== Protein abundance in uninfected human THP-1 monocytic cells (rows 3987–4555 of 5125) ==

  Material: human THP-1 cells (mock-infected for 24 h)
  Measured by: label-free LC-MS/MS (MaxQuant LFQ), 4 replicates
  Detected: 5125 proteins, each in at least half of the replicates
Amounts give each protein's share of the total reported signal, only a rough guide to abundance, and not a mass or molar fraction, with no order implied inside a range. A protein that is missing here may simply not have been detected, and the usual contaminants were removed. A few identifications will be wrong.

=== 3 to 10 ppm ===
  ABT1, Activator of basal transcription 1
  ACP3, Prostatic acid phosphatase
  ACSF3, Malonate--CoA ligase ACSF3, mitochondrial
  ACSS2, Acetyl-coenzyme A synthetase, cytoplasmic
  ACTMAP, Actin maturation protease
  ACTR10, Actin-related protein 10
  ACTR1B, Beta-centractin
  ACTR5, Actin-related protein 5
  ACYP1, Acylphosphatase-1
  ACYP2, Acylphosphatase-2
  ADA, Adenosine deaminase
  AFG2A, ATPase family gene 2 protein homolog A
  AFG2B, ATPase family gene 2 protein homolog B
  AGMO, Alkylglycerol monooxygenase
  AGTRAP, Type-1 angiotensin II receptor-associated protein
  AIDA, Axin interactor, dorsalization-associated protein
  AKAP9, A-kinase anchor protein 9
  AKR1C1, Aldo-keto reductase family 1 member C1
  AKT1S1, Proline-rich AKT1 substrate 1
  ALG13, UDP-N-acetylglucosamine transferase subunit ALG13
  ALG8, Dolichyl pyrophosphate Glc1Man9GlcNAc2 alpha-1,3-glucosyltransferase
  AMPD2, AMP deaminase 2
  ANKMY2, Ankyrin repeat and MYND domain-containing protein 2
  AP1S2, AP-1 complex subunit sigma-2
  APOBEC3G, DNA dC->dU-editing enzyme APOBEC-3G
  ARFGEF2, Brefeldin A-inhibited guanine nucleotide-exchange protein 2
  ARHGAP26, Rho GTPase-activating protein 26
  ARHGAP27, Rho GTPase-activating protein 27
  ARHGAP9, Rho GTPase-activating protein 9
  ARHGEF10, Rho guanine nucleotide exchange factor 10
  ARHGEF18, Rho guanine nucleotide exchange factor 18
  ARK2N, Protein ARK2N
  ARL2, ADP-ribosylation factor-like protein 2
  ARNT, Aryl hydrocarbon receptor nuclear translocator
  ASAH1, Acid ceramidase
  ASAP1, Arf-GAP with SH3 domain, ANK repeat and PH domain-containing protein 1
  ATF6B, Cyclic AMP-dependent transcription factor ATF-6 beta
  ATG12, Ubiquitin-like protein ATG12
  ATG13, Autophagy-related protein 13
  ATG16L1, Autophagy-related protein 16-1
  ATP6V0A2, V-type proton ATPase 116 kDa subunit a 2
  ATPAF1, ATP synthase mitochondrial F1 complex assembly factor 1
  ATXN7L3B, Ataxin-7-like protein 3B
  B4GALT3, Beta-1,4-galactosyltransferase 3
  BAG4, BAG family molecular chaperone regulator 4
  BCAP29, B-cell receptor-associated protein 29
  BCL2, Apoptosis regulator Bcl-2
  BCL7B, B-cell CLL/lymphoma 7 protein family member B
  BIN1, Myc box-dependent-interacting protein 1
  BLOC1S1, Biogenesis of lysosome-related organelles complex 1 subunit 1
  BLOC1S4, Biogenesis of lysosome-related organelles complex 1 subunit 4
  BNIP1, Vesicle transport protein SEC20
  BPTF, Nucleosome-remodeling factor subunit BPTF
  BRAP, BRCA1-associated protein
  BRCA1, Breast cancer type 1 susceptibility protein
  BRD1, Bromodomain-containing protein 1
  BUB1B, Mitotic checkpoint serine/threonine-protein kinase BUB1 beta
  C12orf57, Protein C10
  C19orf25, UPF0449 protein C19orf25
  C19orf53, Leydig cell tumor 10 kDa protein homolog
  C6orf120, UPF0669 protein C6orf120
  CACTIN, Splicing factor Cactin
  CAMSAP1, Calmodulin-regulated spectrin-associated protein 1
  CAPN7, Calpain-7
  CASP7, Caspase-7
  CAV1/CAV3, Caveolin-1
  CCDC32, Coiled-coil domain-containing protein 32
  CCDC97, Coiled-coil domain-containing protein 97
  CCNB2, G2/mitotic-specific cyclin-B2
  CCNL2, Cyclin-L2
  CD276, CD276 antigen
  CD36, Platelet glycoprotein 4
  CD46, Membrane cofactor protein
  CD58, Lymphocyte function-associated antigen 3
  CD82, CD82 antigen
  CDAN1, Codanin-1
  CDC25C, M-phase inducer phosphatase 3
  CDC42SE2, CDC42 small effector protein 2
  CDCA5, Sororin
  CDCA7, Cell division cycle-associated protein 7
  CDIN1, CDAN1-interacting nuclease 1
  CDK19, Cyclin-dependent kinase 19
  CDS2, Phosphatidate cytidylyltransferase 2
  CDT1, DNA replication factor Cdt1
  CEBPD, CCAAT/enhancer-binding protein delta
  CENPX, Centromere protein X
  CEP41, Centrosomal protein of 41 kDa
  CEP55, Centrosomal protein of 55 kDa
  CHEK1, Serine/threonine-protein kinase Chk1
  CHEK2, Serine/threonine-protein kinase Chk2
  CHMP1A, Charged multivesicular body protein 1a
  CHMP2B, Charged multivesicular body protein 2b
  CHTF8, Chromosome transmission fidelity protein 8 homolog
  CIAO2A, Cytosolic iron-sulfur assembly component 2A
  CIP2A, Protein CIP2A
  CLSPN, Claspin
  CMC1, COX assembly mitochondrial protein homolog
  CNOT4, CCR4-NOT transcription complex subunit 4
  COL1A2, Collagen alpha-2(I) chain
  COMMD1, COMM domain-containing protein 1
  COQ3, Ubiquinone biosynthesis O-methyltransferase, mitochondrial
  COQ7, NADPH-dependent 3-demethoxyubiquinone 3-hydroxylase, mitochondrial
  CRACD, Capping protein-inhibiting regulator of actin dynamics
  CSNK1G2/CSNK1G1, Casein kinase I isoform gamma-2
  CTPS2, CTP synthase 2
  CTSL, Procathepsin L
  CUSTOS, Protein CUSTOS
  CYTH4/TMF1, Cytohesin-4
  DAG1, Dystroglycan 1
  DCAF10, DDB1- and CUL4-associated factor 10
  DCAF11, DDB1- and CUL4-associated factor 11
  DCP2, m7GpppN-mRNA hydrolase
  DDB2, DNA damage-binding protein 2
  DDX19B, ATP-dependent RNA helicase DDX19B
  DDX28, Probable ATP-dependent RNA helicase DDX28
  DDX31, ATP-dependent DNA helicase DDX31
  DDX49, Probable ATP-dependent RNA helicase DDX49
  DIAPH3, Protein diaphanous homolog 3
  DIP2B, Disco-interacting protein 2 homolog B
  DIS3L2, DIS3-like exonuclease 2
  DLGAP4, Disks large-associated protein 4
  DMRTA2, Doublesex- and mab-3-related transcription factor A2
  DNAJB6, DnaJ homolog subfamily B member 6
  DNTTIP1, Deoxynucleotidyltransferase terminal-interacting protein 1
  DOCK5, Dedicator of cytokinesis protein 5
  DOP1B, Protein DOP1B
  DPH2, 2-(3-amino-3-carboxypropyl)histidine synthase subunit 2
  DPYD, Dihydropyrimidine dehydrogenase [NADP(+)]
  DTD1, D-aminoacyl-tRNA deacylase 1
  DUS1L, tRNA-dihydrouridine(16/17) synthase [NAD(P)(+)]-like
  ECSIT, Evolutionarily conserved signaling intermediate in Toll pathway, mitochondrial
  EFR3A, Protein EFR3 homolog A
  EI24, Etoposide-induced protein 2.4 homolog
  EIF2D, Eukaryotic translation initiation factor 2D
  ELF2, ETS-related transcription factor Elf-2
  ELOVL5, Very long chain fatty acid elongase 5
  ELP4, Elongator complex protein 4
  EMC3, ER membrane protein complex subunit 3
  EMC4, ER membrane protein complex subunit 4
  EML3, Echinoderm microtubule-associated protein-like 3
  EPDR1, Mammalian ependymin-related protein 1
  EPHX2, Bifunctional epoxide hydrolase 2
  ERBIN, Erbin
  ERCC5, DNA excision repair protein ERCC-5
  ERGIC2, Endoplasmic reticulum-Golgi intermediate compartment protein 2
  ERLEC1, Endoplasmic reticulum lectin 1
  ESCO2, N-acetyltransferase ESCO2
  EVI2B, Protein EVI2B
  EYA3, Protein phosphatase EYA3
  FAM210A, Protein FAM210A
  FANCD2, Fanconi anemia group D2 protein
  FASTKD2, FAST kinase domain-containing protein 2, mitochondrial
  FBXL6, F-box/LRR-repeat protein 6
  FCGRT, IgG receptor FcRn large subunit p51
  FLCN, Folliculin
  FLT3, Receptor-type tyrosine-protein kinase FLT3
  FN3K, Fructosamine-3-kinase
  FOXJ3, Forkhead box protein J3
  FOXK2, Forkhead box protein K2
  FOXP2, Forkhead box protein P2
  FOXP4, Forkhead box protein P4
  FOXRED1, FAD-dependent oxidoreductase domain-containing protein 1
  FPGS, Folylpolyglutamate synthase, mitochondrial
  FTSJ1, tRNA (cytidine(32)/guanosine(34)-2'-O)-methyltransferase
  FXN, Frataxin, mitochondrial
  FYB1, FYN-binding protein 1
  GALE, UDP-glucose 4-epimerase
  GALNT7, N-acetylgalactosaminyltransferase 7
  GATB, Glutamyl-tRNA(Gln) amidotransferase subunit B, mitochondrial
  GATC, Glutamyl-tRNA(Gln) amidotransferase subunit C, mitochondrial
  GCFC2, Intron Large complex component GCFC2
  GCSH, Glycine cleavage system H protein, mitochondrial
  GEMIN2, Gem-associated protein 2
  GET4, Golgi to ER traffic protein 4 homolog
  GFER, FAD-linked sulfhydryl oxidase ALR
  GGT1/GGT2P/GGT3P, Glutathione hydrolase 1 proenzyme
  GHITM, Growth hormone-inducible transmembrane protein
  GINS1, DNA replication complex GINS protein PSF1
  GINS2, DNA replication complex GINS protein PSF2
  GLE1, mRNA export factor GLE1
  GLIPR2, Golgi-associated plant pathogenesis-related protein 1
  GLUL, Glutamine synthetase
  GNAI1, Guanine nucleotide-binding protein G(i) subunit alpha-1
  GOLIM4, Golgi integral membrane protein 4
  GPAA1, GPI-anchor transamidase component GPAA1
  GPALPP1, GPALPP motifs-containing protein 1
  GPHN, Gephyrin
  GPRIN1, G protein-regulated inducer of neurite outgrowth 1
  GPX7, Glutathione peroxidase 7
  GRPEL2, GrpE protein homolog 2, mitochondrial
  GTSE1, G2 and S phase-expressed protein 1
  H1-4, Histone H1.4
  HABP2, Factor VII-activating protease
  HAUS3, HAUS augmin-like complex subunit 3
  HAUS7, HAUS augmin-like complex subunit 7
  HDHD3, Haloacid dehalogenase-like hydrolase domain-containing protein 3
  HIKESHI, Protein Hikeshi
  HINT3, Adenosine 5'-monophosphoramidase HINT3
  HLTF, Helicase-like transcription factor
  HPDL, 4-hydroxyphenylpyruvate dioxygenase-like protein
  HS1BP3, HCLS1-binding protein 3
  HUS1, Checkpoint protein HUS1
  IFIT3, Interferon-induced protein with tetratricopeptide repeats 3
  IL1RN, Interleukin-1 receptor antagonist protein
  INPP4A, Inositol polyphosphate-4-phosphatase type I A
  INPP4B, Inositol polyphosphate 4-phosphatase type II
  INTS10, Integrator complex subunit 10
  INTS2, Integrator complex subunit 2
  IRAK1, Interleukin-1 receptor-associated kinase 1
  IRAK3, Interleukin-1 receptor-associated kinase 3
  IREB2, Iron-responsive element-binding protein 2
  IRF3, Interferon regulatory factor 3
  ISCU, Iron-sulfur cluster assembly enzyme ISCU
  ITPRIP, Inositol 1,4,5-trisphosphate receptor-interacting protein
  ITSN2, Intersectin-2
  JAGN1, Protein jagunal homolog 1
  JUND, Transcription factor JunD
  KAT6A, Histone acetyltransferase KAT6A
  KCMF1, E3 ubiquitin-protein ligase KCMF1
  KCTD5, BTB/POZ domain-containing protein KCTD5
  KDM1B, Lysine-specific histone demethylase 2
  KDM3A, Lysine-specific demethylase 3A
  KDM5C, Lysine-specific demethylase 5C
  KDSR, 3-ketodihydrosphingosine reductase
  KIF13B, Kinesin-like protein KIF13B
  KIF20B, Kinesin-like protein KIF20B
  KNOP1, Lysine-rich nucleolar protein 1
  KRAS, GTPase KRas
  L2HGDH, L-2-hydroxyglutarate dehydrogenase, mitochondrial
  LARP4, La-related protein 4
  LCLAT1, Lysocardiolipin acyltransferase 1
  LIG4, DNA ligase 4
  LMAN2L, VIP36-like protein
  LMBRD2, G-protein coupled receptor-associated protein LMBRD2
  LMF2, Lipase maturation factor 2
  LRCH3, DISP complex protein LRCH3
  LRR1, Leucine-rich repeat protein 1
  LRRC20, Leucine-rich repeat-containing protein 20
  LRRC57, Leucine-rich repeat-containing protein 57
  LST1, Leukocyte-specific transcript 1 protein
  LY75, Lymphocyte antigen 75
  LZTFL1, Leucine zipper transcription factor-like protein 1
  MAD2L2, Mitotic spindle assembly checkpoint protein MAD2B
  MAN1B1, Endoplasmic reticulum mannosyl-oligosaccharide 1,2-alpha-mannosidase
  MAP1LC3B/MAP1LC3B2/MAP1LC3A, Microtubule-associated protein 1 light chain 3 beta
  MAP2K7, Dual specificity mitogen-activated protein kinase kinase 7
  MAP7D1, MAP7 domain-containing protein 1
  MAP7D3, MAP7 domain-containing protein 3
  MAPKAP1, Target of rapamycin complex 2 subunit MAPKAP1
  MARK3, MAP/microtubule affinity-regulating kinase 3
  MARS2, Methionine--tRNA ligase, mitochondrial
  MAU2, MAU2 chromatid cohesion factor homolog
  MBD1, Methyl-CpG-binding domain protein 1
  MBLAC2, Acyl-coenzyme A thioesterase MBLAC2
  MBOAT7, Membrane-bound acylglycerophosphatidylinositol O-acyltransferase MBOAT7
  MCEE, Methylmalonyl-CoA epimerase, mitochondrial
  MCM3AP, Germinal-center associated nuclear protein
  MEAF6, Chromatin modification-related protein MEAF6
  MED23, Mediator of RNA polymerase II transcription subunit 23
  MED25, Mediator of RNA polymerase II transcription subunit 25
  MED8, Mediator of RNA polymerase II transcription subunit 8
  MEN1, Menin
  METTL1, tRNA (guanine-N(7)-)-methyltransferase
  MFSD10, Major facilitator superfamily domain-containing protein 10
  Mgu, Uroporphyrinogen-III synthase
  MIDEAS, Mitotic deacetylase-associated SANT domain protein
  MINK1, Misshapen-like kinase 1
  MIOS, GATOR2 complex protein MIOS
  MKNK1, MAP kinase-interacting serine/threonine-protein kinase 1
  MLLT1, Protein ENL
  MLST8, Target of rapamycin complex subunit LST8
  MMACHC, Cyanocobalamin reductase / alkylcobalamin dealkylase
  MMTAG2, Multiple myeloma tumor-associated protein 2
  MORC2, ATPase MORC2
  MPC1, Mitochondrial pyruvate carrier 1
  MPRIP, Myosin phosphatase Rho-interacting protein
  MRFAP1, MORF4 family-associated protein 1
  MRGBP, MRG/MORF4L-binding protein
  MROH1, Maestro heat-like repeat-containing protein family member 1
  MRPL35, Large ribosomal subunit protein bL35m
  MRPL53, Large ribosomal subunit protein mL53
  MRPL55, Large ribosomal subunit protein mL55
  MRPS28, Small ribosomal subunit protein bS1m
  MSRB2, Methionine-R-sulfoxide reductase B2, mitochondrial
  MT-CO3, Cytochrome c oxidase subunit 3
  MT1F, Metallothionein-1F
  MTERF3, Transcription termination factor 3, mitochondrial
  MTMR9, Myotubularin-related protein 9
  MTR, Methionine synthase
  MVB12A, Multivesicular body subunit 12A
  MYADM, Myeloid-associated differentiation marker
  MYH10, Myosin-10
  MYL9, Myosin regulatory light polypeptide 9
  NAA35, N-alpha-acetyltransferase 35, NatC auxiliary subunit
  NAA80, N-alpha-acetyltransferase 80
  NADK, NAD kinase
  NAF1, H/ACA ribonucleoprotein complex non-core subunit NAF1
  NCK2, Cytoplasmic protein NCK2
  NCKIPSD, NCK-interacting protein with SH3 domain
  NDE1, Nuclear distribution protein nudE homolog 1
  NDOR1, NADPH-dependent diflavin oxidoreductase 1
  NDRG2, Protein NDRG2
  NDUFAF1, Complex I intermediate-associated protein 30, mitochondrial
  NDUFAF3, NADH dehydrogenase [ubiquinone] 1 alpha subcomplex assembly factor 3
  NECTIN2, Nectin-2
  NEK6, Serine/threonine-protein kinase Nek6
  NEU1, Sialidase-1
  NFKB2, Nuclear factor NF-kappa-B p100 subunit
  NFKBIB, NF-kappa-B inhibitor beta
  NFKBIE, NF-kappa-B inhibitor epsilon
  NFRKB, Nuclear factor related to kappa-B-binding protein
  NGLY1, Peptide-N(4)-(N-acetyl-beta-glucosaminyl)asparagine amidase
  NKAP, NF-kappa-B-activating protein
  NKTR, NK-tumor recognition protein
  NMNAT1, Nicotinamide/nicotinic acid mononucleotide adenylyltransferase 1
  NOCT, Nocturnin
  NR2C2AP, Nuclear receptor 2C2-associated protein
  NRF1, Nuclear respiratory factor 1
  NSUN4, 5-cytosine rRNA methyltransferase NSUN4
  NUDCD3, NudC domain-containing protein 3
  NUDT12, NAD-capped RNA hydrolase NUDT12
  NXF3, Nuclear RNA export factor 3
  OAS2, 2'-5'-oligoadenylate synthase 2
  OAS3, 2'-5'-oligoadenylate synthase 3
  OCRL, Inositol polyphosphate 5-phosphatase OCRL
  ODR4, Protein odr-4 homolog
  OGFOD3, 2-oxoglutarate and iron-dependent oxygenase domain-containing protein 3
  ORC3, Origin recognition complex subunit 3
  ORC4, Origin recognition complex subunit 4
  OTX1/OTX2, Homeobox protein OTX1
  OXR1, Oxidation resistance protein 1
  PARP2, Poly [ADP-ribose] polymerase 2
  PDCL, Phosducin-like protein
  PDE4DIP, Myomegalin
  PDK3, [Pyruvate dehydrogenase (acetyl-transferring)] kinase isozyme 3, mitochondrial
  PDP1, [Pyruvate dehydrogenase [acetyl-transferring]]-phosphatase 1, mitochondrial
  PDPR, Pyruvate dehydrogenase phosphatase regulatory subunit, mitochondrial
  PDRG1, p53 and DNA damage-regulated protein 1
  PEF1, Peflin
  PEX3, Peroxisomal biogenesis factor 3
  PHACTR3, Phosphatase and actin regulator 3
  PHF14, PHD finger protein 14
  PHF2, Lysine-specific demethylase PHF2
  PHF23, PHD finger protein 23
  PIK3C2A, Phosphatidylinositol 4-phosphate 3-kinase C2 domain-containing subunit alpha
  PIK3CG, Phosphatidylinositol 4,5-bisphosphate 3-kinase catalytic subunit gamma isoform
  PIKFYVE, 1-phosphatidylinositol 3-phosphate 5-kinase
  PIP4K2B, Phosphatidylinositol 5-phosphate 4-kinase type-2 beta
  PIP5K1C, Phosphatidylinositol 4-phosphate 5-kinase type-1 gamma
  PLIN2, Perilipin-2
  PLPPR3, Phospholipid phosphatase-related protein type 3
  PM20D2, Xaa-Arg dipeptidase
  POGLUT3, Protein O-glucosyltransferase 3
  POLE, DNA polymerase epsilon catalytic subunit A
  POLR1E, DNA-directed RNA polymerase I subunit RPA49
  POLR2D, DNA-directed RNA polymerase II subunit RPB4
  POLR3B, DNA-directed RNA polymerase III subunit RPC2
  POLR3D, DNA-directed RNA polymerase III subunit RPC4
  POLR3E, DNA-directed RNA polymerase III subunit RPC5
  POMK, Protein O-mannose kinase
  POP7, Ribonuclease P protein subunit p20
  PPIL2, RING-type E3 ubiquitin-protein ligase PPIL2
  PPOX, Protoporphyrinogen oxidase
  PPP1R12C, Protein phosphatase 1 regulatory subunit 12C
  PPP1R21, Protein phosphatase 1 regulatory subunit 21
  PPP1R3G, Protein phosphatase 1 regulatory subunit 3G
  PPP2R2D, Serine/threonine-protein phosphatase 2A 55 kDa regulatory subunit B delta isoform
  PPP2R5A, Serine/threonine-protein phosphatase 2A 56 kDa regulatory subunit alpha isoform
  PPP3CB, Serine/threonine-protein phosphatase 2B catalytic subunit beta isoform
  PRCP, Lysosomal Pro-X carboxypeptidase
  PRKAB1, 5'-AMP-activated protein kinase subunit beta-1
  PRKCI, Protein kinase C iota type
  PRKD2, Serine/threonine-protein kinase D2
  PRPF18, Pre-mRNA-splicing factor 18
  PRUNE1, Exopolyphosphatase PRUNE1
  PSEN1, Presenilin-1
  PTGS1, Prostaglandin G/H synthase 1
  PTPN9, Tyrosine-protein phosphatase non-receptor type 9
  PTPRE, Receptor-type tyrosine-protein phosphatase epsilon
  PUS7L, Pseudouridylate synthase PUS7L
  PXMP2, Peroxisomal membrane protein 2
  QPCTL, Glutaminyl-peptide cyclotransferase-like protein
  RAB23, Ras-related protein Rab-23
  RAB3D, Ras-related protein Rab-3D
  RAB9A/RAB9B, Ras-related protein Rab-9A
  RABEPK, Rab9 effector protein with kelch motifs
  RABGAP1, Rab GTPase-activating protein 1
  RAD1, Cell cycle checkpoint protein RAD1
  RALB, Ras-related protein Ral-B
  RALBP1, RalA-binding protein 1
  RANBP6, Ran-binding protein 6
  RARS2, Probable arginine--tRNA ligase, mitochondrial
  RASAL3, RAS protein activator like-3
  RASSF4, Ras association domain-containing protein 4
  RBCK1, RanBP-type and C3HC4-type zinc finger-containing protein 1
  RBIS, Ribosomal biogenesis factor
  RBKS, Ribokinase
  RBM15B, Putative RNA-binding protein 15B
  RBM33, RNA-binding protein 33
  RBM38/RBM24, RNA-binding protein 38
  RBM45, RNA-binding protein 45
  RBM4B, RNA-binding protein 4B
  RBMX2, RNA-binding motif protein, X-linked 2
  RBMXL1, RNA binding motif protein, X-linked-like-1
  RCHY1, RING finger and CHY zinc finger domain-containing protein 1
  RECQL4, ATP-dependent DNA helicase Q4
  RFX5, DNA-binding protein RFX5
  RINT1, RAD50-interacting protein 1
  RIPK1, Receptor-interacting serine/threonine-protein kinase 1
  RIPK3, Receptor-interacting serine/threonine-protein kinase 3
  RMND1, Required for meiotic nuclear division protein 1 homolog
  RNASEH1, Ribonuclease H1
  RNF113A, E3 ubiquitin-protein ligase RNF113A
  RNF2, E3 ubiquitin-protein ligase RING2
  RNF31, E3 ubiquitin-protein ligase RNF31
  RNF7, RING-box protein 2
  RP9, Retinitis pigmentosa 9 protein
  RRM2B, Ribonucleoside-diphosphate reductase subunit M2 B
  RRP36, Ribosomal RNA processing protein 36 homolog
  RSBN1, Lysine-specific demethylase 9
  SAMD1, Sterile alpha motif domain-containing protein 1
  SAP30, Histone deacetylase complex subunit SAP30
  SASH1, SAM and SH3 domain-containing protein 1
  SASH3, SAM and SH3 domain-containing protein 3
  SASS6, Spindle assembly abnormal protein 6 homolog
  SCAMP4, Secretory carrier-associated membrane protein 4
  SCFD2, Sec1 family domain-containing protein 2
  SCRN3, Secernin-3
  SDE2, Splicing regulator SDE2
  SEC11A, Signal peptidase complex catalytic subunit SEC11A
  SELPLG, P-selectin glycoprotein ligand 1
  SERF2, Small EDRK-rich factor 2
  SEZ6L2, Seizure 6-like protein 2
  SFXN2, Sideroflexin-2
  SHKBP1, SH3KBP1-binding protein 1
  SIKE1, Suppressor of IKBKE 1
  SIRPB1/SIRPA, Signal-regulatory protein beta-1 isoform 3
  SIRT2, NAD-dependent protein deacetylase sirtuin-2
  SLC25A12, Electrogenic aspartate/glutamate antiporter SLC25A12, mitochondrial
  SLC25A4, ADP/ATP translocase 1
  SLC25A48, Solute carrier family 25 member 48
  SLC38A10, Solute carrier family 38 member 10
  SLC38A5, Sodium-coupled neutral amino acid transporter 5
  SLC7A5, Large neutral amino acids transporter small subunit 1
  SLMAP, Sarcolemmal membrane-associated protein
  SMAP1, Stromal membrane-associated protein 1
  SMARCAD1, SWI/SNF-related matrix-associated actin-dependent regulator of chromatin subfamily A containing DEAD/H box 1
  SMG1, Serine/threonine-protein kinase SMG1
  SMG7, Nonsense-mediated mRNA decay factor SMG7
  SMG8, Nonsense-mediated mRNA decay factor SMG8
  SMIM20, Small integral membrane protein 20
  SNX8, Sorting nexin-8
  SPDL1, Protein Spindly
  SPG11, Spatacsin
  SPTLC2, Serine palmitoyltransferase 2
  SPTY2D1, Protein SPT2 homolog
  SRR, Serine racemase
  SS18, Protein SSXT
  SSBP3/SSBP2/SSBP4, Single-stranded DNA-binding protein 3
  STAG1, Cohesin subunit SA-1
  STARD7, StAR-related lipid transfer protein 7, mitochondrial
  STEAP3, Metalloreductase STEAP3
  STRN3, Striatin-3
  STX16, Syntaxin-16
  SVBP, Small vasohibin-binding protein
  SYNE2, Nesprin-2
  SYNGR2, Synaptogyrin-2
  SYNRG, Synergin gamma
  TAF12, Transcription initiation factor TFIID subunit 12
  TAF5, Transcription initiation factor TFIID subunit 5
  TAF6, Transcription initiation factor TFIID subunit 6
  TAF7, Transcription initiation factor TFIID subunit 7
  TAF8, Transcription initiation factor TFIID subunit 8
  TAF9/TAF9B, Transcription initiation factor TFIID subunit 9
  TANGO6, Transport and Golgi organization protein 6 homolog
  TAP1, Antigen peptide transporter 1
  TAX1BP3, Tax1-binding protein 3
  TBC1D22A, TBC1 domain family member 22A
  TBC1D23, TBC1 domain family member 23
  TBP/TBPL2, TATA-box-binding protein
  TCF12, Transcription factor 12
  TDP2, Tyrosyl-DNA phosphodiesterase 2
  TEX264, Testis-expressed protein 264
  TGFB1, Transforming growth factor beta-1 proprotein
  TGFBI, Transforming growth factor-beta-induced protein ig-h3
  THAP11, THAP domain-containing protein 11
  TIGAR, Fructose-2,6-bisphosphatase TIGAR
  TIMM10B, Mitochondrial import inner membrane translocase subunit Tim10 B
  TIMM17B, Mitochondrial import inner membrane translocase subunit Tim17-B
  TIMM22, Mitochondrial import inner membrane translocase subunit Tim22
  TIMM29, Mitochondrial import inner membrane translocase subunit Tim29
  TMEM106B, Transmembrane protein 106B
  TMEM120A, Transmembrane protein 120A
  TMEM201, Transmembrane protein 201
  TMEM209, Transmembrane protein 209
  TMEM87A, Transmembrane protein 87A
  TMPPE, Transmembrane protein with metallophosphoesterase domain
  TMX2, Thioredoxin-related transmembrane protein 2
  TMX4, Thioredoxin-related transmembrane protein 4
  TNFAIP8, Tumor necrosis factor alpha-induced protein 8
  TNIP1, TNFAIP3-interacting protein 1
  TNKS1BP1, 182 kDa tankyrase-1-binding protein
  TNPO2, Transportin-2
  TOP3B, DNA topoisomerase 3-beta-1
  TOR1B, Torsin-1B
  TOR3A, Torsin-3A
  TP53I3, Quinone oxidoreductase PIG3
  TRAPPC13, Trafficking protein particle complex subunit 13
  TRAPPC2B/TRAPPC2, Trafficking protein particle complex subunit 2B
  TRIM26, Tripartite motif-containing protein 26
  TRIP10, Cdc42-interacting protein 4
  TRNAU1AP, tRNA selenocysteine 1-associated protein 1
  TTC38, Tetratricopeptide repeat protein 38
  TTC9C, Tetratricopeptide repeat protein 9C
  TTI2, TELO2-interacting protein 2
  TUBB1, Tubulin beta-1 chain
  TUBGCP4, Gamma-tubulin complex component 4
  TYK2, Non-receptor tyrosine-protein kinase TYK2
  UBAP1, Ubiquitin-associated protein 1
  UBE2L6, Ubiquitin/ISG15-conjugating enzyme E2 L6
  UBFD1, Ubiquitin domain-containing protein UBFD1
  UBIAD1, UbiA prenyltransferase domain-containing protein 1
  UBL7, Ubiquitin-like protein 7
  UBXN6, UBX domain-containing protein 6
  UCKL1, Uridine-cytidine kinase-like 1
  UIMC1, BRCA1-A complex subunit RAP80
  UNC13D, Protein unc-13 homolog D
  URI1, Unconventional prefoldin RPB5 interactor 1
  USF1, Upstream stimulatory factor 1
  USP11, Ubiquitin carboxyl-terminal hydrolase 11
  USP22/USP27X, Ubiquitin carboxyl-terminal hydrolase 22
  USP3, Ubiquitin carboxyl-terminal hydrolase 3
  USP32, Ubiquitin carboxyl-terminal hydrolase 32
  VPS26C, Vacuolar protein sorting-associated protein 26C
  VPS37B, Vacuolar protein sorting-associated protein 37B
  VPS41, Vacuolar protein sorting-associated protein 41 homolog
  VRK2, Serine/threonine-protein kinase VRK2
  VRK3, Serine/threonine-protein kinase VRK3
  WASHC3, WASH complex subunit 3
  WBP4, WW domain-binding protein 4
  WDR37, WD repeat-containing protein 37
  WDR4, tRNA (guanine-N(7)-)-methyltransferase non-catalytic subunit WDR4
  WDR47, WD repeat-containing protein 47
  WDR73, Integrator complex assembly factor WDR73
  WDR76, WD repeat-containing protein 76
  XAGE1A, X antigen family member 1
  YAF2, YY1-associated factor 2
  YIPF3, Protein YIPF3
  YJU2, Splicing factor YJU2
  YPEL5, Protein yippee-like 5
  YRDC, Threonylcarbamoyl-AMP synthase
  YTHDF1, YTH domain-containing family protein 1
  ZBTB8OS, Protein archease
  ZC3H12D, Probable ribonuclease ZC3H12D
  ZC3H7B, Zinc finger CCCH domain-containing protein 7B
  ZFAND5, AN1-type zinc finger protein 5
  ZFAND6, AN1-type zinc finger protein 6
  ZHX1, Zinc fingers and homeoboxes protein 1
  ZNF131, Zinc finger protein 131
  ZNF143, Zinc finger protein 143
  ZNF24, Zinc finger protein 24
  ZNF280D, Zinc finger protein 280D
  ZNF318, Zinc finger protein 318
  ZNF521, Zinc finger protein 521
  ZNF592, Zinc finger protein 592
  ZNF629, Zinc finger protein 629
  ZNF691, Zinc finger protein 691
  ZNF830, Zinc finger protein 830
  ZYG11B, Protein zyg-11 homolog B